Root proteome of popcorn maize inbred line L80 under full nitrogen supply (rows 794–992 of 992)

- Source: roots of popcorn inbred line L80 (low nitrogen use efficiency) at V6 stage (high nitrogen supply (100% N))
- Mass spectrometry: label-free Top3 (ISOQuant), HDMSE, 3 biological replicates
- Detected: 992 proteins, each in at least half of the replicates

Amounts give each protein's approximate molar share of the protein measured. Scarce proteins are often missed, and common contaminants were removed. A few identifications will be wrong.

- LOC103639463 – Mitochondrial outer membrane protein porin 2 [C4IYM7]; 290 ppm
- nad5 – NADH-ubiquinone oxidoreductase chain 5 [Q6R9H4]; 290 ppm
- LOC100273441 – arginine--tRNA ligase [A0A804Q0C1]; 290 ppm
- LOC100272259 – Chaperonin Cpn [A0A804UC68]; 290 ppm
- LOC100272249 – AP-4 complex subunit mu [A0A1D6E566]; 290 ppm
- LOC100279205 – Tyrosine aminotransferase [A0A1D6QM75]; 290 ppm
- LOC100274265 – dihydropyrimidine dehydrogenase (NADP(+)) [A0A804PMT0]; 280 ppm
- LOC100285568 – 4-coumarate--CoA ligase [A0A1D6EIR5]; 280 ppm
- A0A804PXF2 – C2 domain-containing protein; 280 ppm
- LOC103636651 – Trehalose-phosphatase [A0A804QY26]; 280 ppm
- LOC100191942 – Malic enzyme [A0A804UEA2]; 280 ppm
- LOC100272756 – Trans-cinnamate 4-monooxygenase [B4FQH2]; 280 ppm
- LOC100279780 – Coatomer subunit gamma [B7ZXB7]; 280 ppm
- LOC103626016 – threonine--tRNA ligase [A0A804P9D1]; 280 ppm
- LOC100384028 – Sucrose-phosphate synthase [K7TVE3]; 280 ppm
- C4J473 – oligopeptidase A; 280 ppm
- A0A804LUD0 – 14_3_3 domain-containing protein; 280 ppm
- LOC100283183 – Ribokinase [B6TFE4]; 270 ppm
- CPK2 – Calcium-dependent protein kinase 2 [P49101]; 270 ppm
- LOC100277287 – Isocitrate lyase [A0A804MHD2]; 270 ppm
- LOC100502065 – Fiber protein Fb34 [A0A1D6EMA4]; 270 ppm
- AO2 – Indole-3-acetaldehyde oxidase [A0A804P7D3]; 270 ppm
- LOC100280787 – 3-oxoacyl-synthase III, mRNA [A0A1D6JFM8]; 270 ppm
- LOC100282071 – Equilibrative nucleoside transporter [A0A804RFA8]; 270 ppm
- LOC100279759 – Actin-related protein 4 [A0A1D6JKV4]; 270 ppm
- LOC100191488 – Prolyl endopeptidase [K7TFH9]; 270 ppm
- LOC732729 – protein-serine/threonine phosphatase [B4FP36]; 270 ppm
- LOC100383579 – oxoglutarate dehydrogenase (succinyl-transferring) [A0A1D6ECN0]; 270 ppm
- LOC103651223 – Phosphotransferase [A0A1D6NCX2]; 270 ppm
- LOC100275557 – NADH:ubiquinone reductase (non-electrogenic) [A0A804NN45]; 270 ppm
- LOC100272352 – 3-oxo-Delta(45)-steroid 5-beta-reductase [A0A1D6K641]; 270 ppm
- LOC103653136 – L-gulonolactone oxidase [A0A804NNK3]; 270 ppm
- LOC103627523 – tripeptidyl-peptidase II [A0A1D6HFC3]; 260 ppm
- LOC100282489 – Abhydrolase_3 domain-containing protein [A0A804R060]; 260 ppm
- LOC100382511 – Alkaline/neutral invertase [A0A804PIA1]; 260 ppm
- LOC541781 – Acetyltransferase component of pyruvate dehydrogenase complex [Q9SWR9]; 260 ppm
- LOC103637608 – Carboxypeptidase [A0A1D6K7R1]; 260 ppm
- LOC103637341 – Protein ROOT HAIR DEFECTIVE 3 homolog [A0A1D6FY00]; 260 ppm
- LOC100192586 – Enoyl reductase (ER) domain-containing protein [B4FDH0]; 260 ppm
- LOC100191334 – aspartate-semialdehyde dehydrogenase [A0A1D6GGL9]; 260 ppm
- LOC103634588 – non-reducing end alpha-L-arabinofuranosidase [A0A1D6K131]; 250 ppm
- LOC103635958 – Cation_ATPase_N domain-containing protein [A0A804QUY4]; 250 ppm
- LOC100284700 – 26S proteasome non-ATPase regulatory subunit 11 [B7ZWT2]; 250 ppm
- LOC100501808 – Aspartyl protease family protein 2 [A0A1D6NLC5]; 250 ppm
- LOC100280823 – Triose phosphate isomerase5 [B6SMQ5]; 250 ppm
- LOC100279368 – Late embryogenesis abundant (LEA) hydroxyproline-rich glycoprotein family [B7ZXT7]; 250 ppm
- LOC100192478 – PFK domain-containing protein [A0A804QKD0]; 250 ppm
- LOC541986 – Glutathione reductase [A0A804LE42]; 250 ppm
- A0A804P8K4 – C-CAP/cofactor C-like domain-containing protein; 250 ppm
- LOC103636525 – V-type proton ATPase subunit a [A0A1D6G8S1]; 250 ppm
- LOC100384866 – isoleucine--tRNA ligase [A0A804PUQ8]; 250 ppm
- ZEAMMB73_Zm00001d002853 – Putative beta-D-xylosidase 6 [A0A1D6E4T8]; 250 ppm
- LOC100191802 – Dolichyl-diphosphooligosaccharide--protein glycosyltransferase 48 kDa subunit [A0A804MLH2]; 240 ppm
- LOC100191631 – Beta-galactosidase [B4F9J1]; 240 ppm
- LOC100272867 – Phosphomannomutase [B4FR89]; 240 ppm
- LOC100192501 – 3-ketoacyl-CoA thiolase 2, peroxisomal [A0A804PQ06]; 240 ppm
- A0A804LYD0 – T-complex protein 1 subunit eta; 240 ppm
- A0A804PPH4 – Transmembrane protein; 240 ppm
- LOC103630689 – threonine synthase [C0P6C5]; 240 ppm
- LOC542205 – Outer envelope pore protein 24 [A0A804P5W7]; 240 ppm
- LOC100280073 – Ubiquitin-specific protease family C19-related protein [B8A1S1]; 240 ppm
- LOC100280631 – SERPIN domain-containing protein [A0A804P9U1]; 240 ppm
- GS1-5 – Glutamine synthetase root isozyme 5 [P38563]; 240 ppm
- LOC103640626 – Cationic amino acid transporter 4 vacuolar [A0A1D6KGL3]; 240 ppm
- LOC103653823 – Proteasome subunit alpha type [A0A804NTP8]; 240 ppm
- LOC103633920 – Auxin transport protein BIG [A0A804Q8T3]; 240 ppm
- LOC100381984 – Importin subunit beta-1 [A0A1D6MWV7]; 240 ppm
- LOC103649707 – Import inner membrane translocase subunit [A0A1D6MKP3]; 240 ppm
- GST4 – Glutathione S-transferase 4 [P46420]; 230 ppm
- LOC103644387 – 1,3-beta-glucan synthase [A0A1D6JLI8]; 230 ppm
- LOC542144 – Mitogen-activated protein kinase [B6T484]; 230 ppm
- A0A804NGZ6 – Cysteine-dependent adenosine diphosphate thiazole synthase; 230 ppm
- PER42 – Peroxidase 42 [C4J6E4]; 230 ppm
- LOC100191668 – RHOMBOID-like protein [B4FU25]; 230 ppm
- LOC100381804 – WPP domain-containing protein [A0A804PKE2]; 230 ppm
- LOC100280377 – LysM domain-containing GPI-anchored protein 2 [C0PNW8]; 230 ppm
- LOC100282690 – NAD(P)-bd_dom domain-containing protein [A0A804PPU6]; 230 ppm
- A0A804LVA2 – ATP synthase subunit alpha; 230 ppm
- AO1 – Indole-3-acetaldehyde oxidase [O23887]; 230 ppm
- LOC100193614 – Glutamate dehydrogenase [A0A1D6JBI6]; 230 ppm
- LOC100383827 – ubiquitinyl hydrolase 1 [A0A804MWK9]; 230 ppm
- LOC100383452 – Protein kinase domain-containing protein [A0A804N6A2]; 230 ppm
- A0A804MJS1 – Protein TPLATE; 230 ppm
- LOC100191408 – Heat shock 70 kDa protein, mitochondrial [B4F8Q2]; 220 ppm
- LOC100285211 – UDP-arabinopyranose mutase [B4FX25]; 220 ppm
- LOC100191154 – Proteasome subunit alpha type [B4F7U0]; 220 ppm
- LOC100191849 – 4-coumarate--CoA ligase [B4FAE2]; 220 ppm
- LOC100273498 – Omega-hydroxypalmitate O-feruloyl transferase [A0A804NAD2]; 220 ppm
- LOC100193269 – 40S ribosomal protein S7 [B6SHM7]; 220 ppm
- LOC100272953 – Iso_dh domain-containing protein [A0A804PJX7]; 220 ppm
- aoc2 – allene-oxide cyclase [B4FUX0]; 220 ppm
- LOC103651028 – Putative mediator of RNA polymerase II transcription subunit 37c [A0A1D6N7I4]; 220 ppm
- LOC100381974 – ER membrane protein complex subunit 1 [A0A1D6M0B8]; 220 ppm
- LOC100193340 – Pyrophosphate--fructose 6-phosphate 1-phosphotransferase subunit alpha [C0HH60]; 220 ppm
- A0A804R3J8 – Pyruvate kinase; 210 ppm
- LOC100384491 – Protein transport protein SEC23 [A0A1D6ERI0]; 210 ppm
- LOC100283330 – V-type proton ATPase subunit D [B4FVD6]; 210 ppm
- LOC100384159 – Coatomer subunit beta [A0A804MJT8]; 210 ppm
- LOC100276531 – Aminotran_1_2 domain-containing protein [A0A804NA71]; 210 ppm
- LOC100381933 – E1 ubiquitin-activating enzyme [K7UB20]; 210 ppm
- LOC100193244 – Pyruvate kinase [B4FEC3]; 210 ppm
- LOC103630633 – ATP-dependent 6-phosphofructokinase [A0A1D6MAI0]; 210 ppm
- LOC100191520 – Mitochondrial-processing peptidase subunit beta, mitochondrial [A0A804LFZ5]; 210 ppm
- LOC100280100 – 4-coumarate--CoA ligase [A0A1D6KW34]; 210 ppm
- ZEAMMB73_Zm00001d044250 – carbamoyl-phosphate synthase (glutamine-hydrolyzing) [A0A1D6NJW9]; 210 ppm
- LOC100283684 – Uncharacterized protein [A0A804UIT2]; 200 ppm
- lox5 – Lipoxygenase [A0A804P8V5]; 200 ppm
- LOC100281588 – Purple acid phosphatase [A0A804R5B3]; 200 ppm
- LOC100285319 – Harpin-induced protein [A0A1D6EXF9]; 200 ppm
- LOC100382182 – Pyrophosphate--fructose 6-phosphate 1-phosphotransferase subunit beta [C0P567]; 200 ppm
- LOC100274496 – ATP binding protein [B4G1F0]; 200 ppm
- LOC103640823 – 4-coumarate--CoA ligase [K7TMN5]; 200 ppm
- LOC100282283 – Putative acetyl-CoA acetyltransferase cytosolic 2 [A0A1D6K4Z5]; 200 ppm
- LOC100383860 – Plasma membrane ATPase [A0A1D6JJK6]; 200 ppm
- LOC100304408 – rRNA N-glycosidase [C0HFG1]; 200 ppm
- LOC542146 – Helicase ATP-binding domain-containing protein [A0A804N8X5]; 200 ppm
- LOC100193743 – Malate dehydrogenase [B4FG53]; 200 ppm
- LOC100285497 – UDP-glucose 6-dehydrogenase [B6U5L3]; 200 ppm
- A0A804PY23 – ARM repeat superfamily protein; 190 ppm
- LOC100284750 – YLS9 [B6TX39]; 190 ppm
- LOC100216881 – Peroxidase [B4FK72]; 190 ppm
- LOC103635691 – Malic enzyme [A0A1D6FQN8]; 190 ppm
- LOC100192758 – ATP binding protein [B6T4Q9]; 190 ppm
- LOC100273206 – Early nodulin-like protein 9 [B4FTK0]; 190 ppm
- LOC100274007 – Receptor-like protein kinase FERONIA [A0A1D6K1Z7]; 190 ppm
- LOC100191418 – Putative beta-D-xylosidase 7 [A0A1D6HKN1]; 190 ppm
- LOC100501638 – GDSL esterase/lipase [A0A804U776]; 190 ppm
- LOC100381408 – PLAC8 family protein [A0A804R8M4]; 190 ppm
- LOC100278128 – EMC7_beta-sandw domain-containing protein [A0A804PVC1]; 190 ppm
- LOC100272900 – Malate dehydrogenase [B4FRJ1]; 180 ppm
- A0A804LM24 – Sec16_C domain-containing protein; 180 ppm
- LOC100381931 – Putative polyol transporter 1 [A0A1D6IHX5]; 180 ppm
- LOC542364 – Alcohol dehydrogenase 2 [B6SUD1]; 180 ppm
- LOC100501699 – RNA helicase [A0A1D6F8K6]; 180 ppm
- LOC103647315 – LEA_2 domain-containing protein [A0A1D6EN58]; 180 ppm
- LOC100281886 – Pept_C1 domain-containing protein [A0A804MM04]; 180 ppm
- LOC100191617 – Glycosyltransferase [B4F9H1]; 180 ppm
- LOC100283201 – NAD(P)H dehydrogenase (quinone) [A0A804NCD4]; 180 ppm
- LOC100272829 – PALP domain-containing protein [A0A804N1D9]; 180 ppm
- LOC100272570 – Oxysterol-binding protein-related protein 3B [B4FPC4]; 180 ppm
- LOC103635893 – Cullin-1 [A0A1D6FUG8]; 180 ppm
- LOC103647994 – Apyrase 1 [A0A1D6F5G3]; 180 ppm
- LOC100383323 – Peroxidase [A0A1D6IMZ9]; 180 ppm
- LOC115101004 – Phytochrome [A0A804P8M6]; 180 ppm
- LOC103636016 – carbamoyl-phosphate synthase (glutamine-hydrolyzing) [K7V2Z8]; 180 ppm
- LOC100191469 – Acyl-coenzyme A oxidase [A0A804R0R3]; 170 ppm
- LOC103629299 – Peptidyl-prolyl cis-trans isomerase [A0A1D6LIK1]; 170 ppm
- LOC100282545 – Phosphoethanolamine N-methyltransferase 3 [K7VKS0]; 170 ppm
- LOC100272868 – Putative cinnamyl alcohol dehydrogenase 6 [B4FR97]; 170 ppm
- LOC100279509 – ABC transporter G family member 6 [B4FBM3]; 170 ppm
- LOC100272640 – Ras-related protein RABC2a [A0A804PB47]; 170 ppm
- LOC103649953 – Importin subunit alpha [A0A1D6MPN8]; 170 ppm
- LOC542746 – Glutamine synthetase [B4FMX4]; 160 ppm
- LOC542525 – chitinase [B4G1T3]; 160 ppm
- CGTb – Glycosyltransferase [A0A1D6LXE6]; 160 ppm
- ZEAMMB73_Zm00001d048065 – Tubulin alpha chain [K7VKH1]; 160 ppm
- LOC103646212 – Adenosine kinase [A0A1D6E5Z5]; 160 ppm
- LOC100282887 – Peptidyl-prolyl cis-trans isomerase [A0A804QPS8]; 160 ppm
- LOC100276029 – Succinate dehydrogenase10 [B6T3B4]; 160 ppm
- LOC103649816 – Shikimate O-hydroxycinnamoyltransferase [A0A804N0B8]; 160 ppm
- LOC100192483 – Putative metal-nicotianamine transporter YSL6 [B4FBI3]; 160 ppm
- LOC100282094 – Laccase [A0A1D6N825]; 150 ppm
- LOC100279562 – Protein kinase domain-containing protein [C0PFY6]; 150 ppm
- LOC100274483 – Dihydrolipoamide acetyltransferase component of pyruvate dehydrogenase complex [A0A804RDR1]; 150 ppm
- LOC103644157 – Aldehyde oxidase4 [A0A1D6L748]; 150 ppm
- LOC100273979 – Lysine histidine transporter 2 [B4FYF5]; 150 ppm
- LOC542627 – PHB domain-containing protein [A0A804NQN6]; 150 ppm
- HSP82 – Heat shock protein 82 [Q08277]; 150 ppm
- LOC100193561 – O-methyltransferase ZRP4 [B4FFG8]; 140 ppm
- LOC100192105 – Peroxidase [B4FBC8]; 140 ppm
- LOC100283666 – Cytochrome P450 71A26 [B6T207]; 140 ppm
- A0A804QKP5 – glycine hydroxymethyltransferase; 140 ppm
- LOC103633250 – Late embryogenesis abundant (LEA) hydroxyproline-rich glycoprotein family [A0A1D6IDW0]; 140 ppm
- LOC100278478 – Sucrose synthase [A0A1D6GWZ8]; 140 ppm
- LOC100276821 – Chalcone-flavonone isomerase family protein [B6TJA9]; 140 ppm
- LOC103647311 – Gal_mutarotas_2 domain-containing protein [A0A804MM77]; 130 ppm
- LOC107522037 – Putative alcohol dehydrogenase superfamily protein [K7VVX9]; 130 ppm
- LOC100191554 – Ammonium transporter [B4F978]; 130 ppm
- LOC100194235 – ubiquitinyl hydrolase 1 [A0A804N3V1]; 130 ppm
- LOC100191657 – Isocitrate dehydrogenase [A0A1D6E6B3]; 130 ppm
- LOC100286003 – Heat shock protein 90-6 mitochondrial [C0PDG3]; 130 ppm
- LOC100193485 – 26S proteasome non-ATPase regulatory subunit 11-like protein [B4FF65]; 120 ppm
- ACT1 – Actin-1 [P02582]; 120 ppm
- LOC100382538 – RNA-binding (RRM/RBD/RNP motifs) family protein [A0A1D6H6W5]; 120 ppm
- A0A804LG22 – ATP synthase subunit gamma; 110 ppm
- LOC103645845 – UDP-glycosyltransferase 89B1 [A0A1D6DW28]; 110 ppm
- LOC103630607 – O-methyltransferase ZRP4 [A0A1D6M9X7]; 110 ppm
- LOC103632885 – Peroxidase [A0A1D6I695]; 100 ppm
- LOC100281042 – Phenylalanine ammonia-lyase [A0A1D6E5Y8]; 99 ppm
- LOC109945984 – DEAD-box ATP-dependent RNA helicase 40 [A0A804NJD7]; 97 ppm
- LOC100284826 – ATP-grasp domain-containing protein [A0A804PL68]; 95 ppm
- LOC103647342 – ABC transporter B family member 9 [A0A804MMH2]; 93 ppm
- A0A804PAT4 – Malate dehydrogenase; 91 ppm
- LOC103654957 – Glyco_hydro_3 domain-containing protein [A0A804P538]; 81 ppm
- ZEAMMB73_Zm00001d020342 – Elongation factor 2 [A0A1D6I3L1]; 78 ppm
- LOC103631462 – Plasma membrane ATPase [A0A804LCX8]; 72 ppm
- A0A804M720 – Mevalonate kinase; 54 ppm
- ZEAMMB73_Zm00001d019635 – Actin-7 [A0A1D6HZE0]; 50 ppm
- LOC100193830 – 40S ribosomal protein S8 [B4FGG1]; 34 ppm